**Os11g0660300 – Os11g0660300 protein in Oryza sativa**

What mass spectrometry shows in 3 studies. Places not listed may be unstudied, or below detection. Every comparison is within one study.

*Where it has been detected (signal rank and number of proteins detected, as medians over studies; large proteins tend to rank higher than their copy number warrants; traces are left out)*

  cultured cells: no. 1100 of 1900 (1 study)
  seedling: no. 2500 of 4200 (1 study)
  seed: no. 3100 of 6000 (1 study)